== Plasmodium falciparum PF3D7_1471100 Exported protein 2 ==

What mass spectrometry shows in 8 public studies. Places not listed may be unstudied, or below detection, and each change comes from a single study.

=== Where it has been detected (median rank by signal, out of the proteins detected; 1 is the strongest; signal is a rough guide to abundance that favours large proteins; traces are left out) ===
gametocytes; no. 16 of 4300 (1 study)
cultured cells; no. 35 of 3500 (3 studies, 26 to 110)
asexual blood stage (Plasmodium falciparum with Homo sapiens); no. 54 of 5900 (1 study)
cultured cells (Plasmodium falciparum with Homo sapiens); no. 36 of 2500 (1 study)
stage V gametocytes; no. 630 of 2300 (1 study)

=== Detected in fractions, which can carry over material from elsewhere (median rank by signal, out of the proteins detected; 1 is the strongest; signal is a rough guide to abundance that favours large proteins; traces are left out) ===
gametocytes, 25-35% sucrose fraction; no. 54 of 1600 (1 study)
gametocytes, 45-60% sucrose fraction; no. 170 of 1700 (1 study)
gametocytes, 35-45% sucrose fraction; no. 180 of 1700 (1 study)

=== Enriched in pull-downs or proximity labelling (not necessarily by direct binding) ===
anti-FLAG pull-downs from stage V gametocytes of Plasmodium falciparum NF54/iGP2; Pfs230-FLAG pull-down vs wild-type (untagged) pull-down: 2.9-fold (n=3)